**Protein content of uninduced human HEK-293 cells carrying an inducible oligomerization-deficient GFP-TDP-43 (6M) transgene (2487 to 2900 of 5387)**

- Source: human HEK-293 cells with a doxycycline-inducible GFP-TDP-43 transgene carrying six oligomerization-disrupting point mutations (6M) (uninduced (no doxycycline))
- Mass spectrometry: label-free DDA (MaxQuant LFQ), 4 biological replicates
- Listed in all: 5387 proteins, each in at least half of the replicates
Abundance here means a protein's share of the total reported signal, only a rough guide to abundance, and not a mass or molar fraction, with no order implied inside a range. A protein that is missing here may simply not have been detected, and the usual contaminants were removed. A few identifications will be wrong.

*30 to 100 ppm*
AARSD1; ACOX1; ACSL4; ACSS1; AKAP9; ALCAM; ALG5; ALKBH5; ANAPC1; ANLN; AP3M1; APP.
AQR; ARHGAP5; ARL6IP4; ATG7; AUP1; BAG5; BRAT1; BRD3; BUD31; C11orf98; C12orf57; CAV1.
CBFB; CCDC12; CCDC134; CCDC22; CD276; CDCA8; CEP55; CFAP20; CFAP298; CFAP36; CGGBP1; CHCHD4.
CHD1L; CHMP1A; CIAO2B; CIP2A; CMC1; CMTR1; COMMD3; CORO1B; CRK; CRLF3; CROCC; CYFIP2.
CYRIB; DBT; DDX41; DIP2B; DNAJB12; DNAJC19; DNAJC21; DRG2; DYNC1LI2; DYNC2H1; DYNLL2; EIF2B2.
EIF2B4; EIF4A2; EMC8; EPHA2; EPN1; ERC1; ESPL1; EXOC5; FADS2; FAR1; FASTKD2; FTL.
GIPC1; GLB1; GLG1; GMDS; GMPPA; GMPPB; GNA13; GNE; GNL1; GSE1; GSN; GSTM3.
GTF3C2; GTF3C3; GUK1; HAUS3; HERC2; HNRNPLL; HPF1; HSPB1; HSPBP1; IAH1; IFIT5; IKBKG.
ILVBL; INTS13; IST1; ISY1; KCTD15; KIF22; KIF5C; KIFC1; KIN; KNOP1; KPNA1; LAMP2.
LARS2; LRRC57; M6PR; MAD2L1; MAN2B1; MAP2K2; MAP7D3; MAZ; MBD3; MCRIP1; MED29; MEMO1.
MGA; MIA2; MMAB; MMS19; MORC3; MORF4L2; MPP1; MRFAP1; MRPL3; MRPL4; MRPL53; MRPL54.
MRPS30; MRPS5; MSH3; MTRR; MTX2; MYO18A; NAA35; NCOR1; NDRG2; NDUFA13; NDUFB5; NDUFB9.
NDUFS2; NDUFS4; NELFCD; NEMF; NFU1; NIF3L1; NMD3; NOSIP; NPC1; NRAS; NRBP1; NUF2.
NUP160; NUP188; ORC3; ORC4; OSBPL9; P4HA2; PAIP2; PAXX; PCF11; PDCL3; PHC2; PI4KA.
PIP4K2C; PLBD2; PLK1; PLOD2; PMF1; PMVK; PNPO; POLD2; POLR1B; POLR1D; POLR1E; POLR2H.
POLR2J/POLR2J3/POLR2J2; PPFIA1; PPM1A; PPP1CB; PPP1R10; PPP1R9B; PPP2R5E; PPP4R2; PRC1; PREPL; PRXL2A; PTGFRN.
PTK7; QSOX2; RAB11FIP1; RAB21; RABL6; RBM6; REXO4; RGS10; RHOG; RMDN3; RNF113A; RPE.
RPS23; RRP7A; RSBN1L; RSRC2; RSU1; RTF2; SALL2; SCAMP2; SCARB1; SCLY; SCRN3; SDSL.
SEC24A; SETD3; SGF29; SKP2; SLC25A10; SLC25A11; SLC25A4; SLC6A15; SLMAP; SLTM; SMAP; SMC5.
SMPD4; SNRPN/SNRPB; SPCS3; SPECC1L; SPTLC1; STK4; STRBP; STRN4; STX8; STXBP1; SUGP1; SURF2.
SUZ12; SYNE2; TAF6; TBC1D4; TBL1XR1; TFB2M; THUMPD1; TIMM8A; TIMMDC1; TM9SF4; TMCO1; TMTC3.
TMX2; TMX3; TOX4; TRAFD1; TRIP6; TRPS1; TTC27; TUBB4A; TWF2; UBE2Q1; UBE3A; UBR2.
UPF2; USP36; USP8; UTP25; UTP3; VAMP7; VMA21; VPS45; VWA8; WAC; WBP2; WIZ.
XPOT; XRCC3; XRN1; ZBTB10; ZC3H13; ZMYM3; ZNF512; ZNRD2.

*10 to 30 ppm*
ABCC4; ALDH4A1; ANKFY1; APIP; ARFGAP2; ATF7IP; BCR; BIRC6; C5orf22; CAMSAP2; CCDC50; CCDC97; CDC34; CDK9; CDKN2AIP; CEP131; CHLSN; CHMP2B.
CLPTM1; CTCF; DAD1; DCTN3; DHX29; DHX8; DICER1; DMAP1; DPP9; EFL1; EHMT1; ELMO2; ELP3; EMC2; EMC7; ERGIC2; ERI1; ERLIN1.
FAM169A; FDX1; FKBP15; FNTA; FYCO1; GAA; GEMIN4; GNAI3; GOPC; GPD1L; GPT2; GPX1; GPX4; HARS2; HCCS; HLA-C; HLCS; HSPA12A.
HSPA2; INTS14; INTS3; ITPR3; KGD4; KIAA2013; KLC4; LGALSL; LSR; MACROD1; MAOA; MED1; MICU1; MPDU1; MPG; MRPL14; MRPS18A; MTA3.
MTARC1; MTARC2; NADK2; NAGK; NCAPD3; NCOA5; NCR3LG1; NECTIN2; NKAP; NOL8; NPTN; NUBP1; OCIAD2; OPTN; OSBPL11; OTUD6B; PACSIN3; PAK1.
PARG; PDXK; PIGS; PLXNB2; POLB; PPP4R1; PRCC; PTPN13; PURA; RAB13; RAB8B; RABGGTB; RHOC; RING1; RIOK1; RNF214; SBF1; SELENOF.
SEPTIN6; SMARCA1; SMARCD1; SNAP29; SPATS2; SRBD1; SSNA1; STAM2; STX4; TBK1; TIMM10; TP53BP2; UBE3C; UQCRQ; VPS16; VPS25; WASHC4; YES1.
ZNF280C; ZNF830; ZNHIT6; ZWILCH.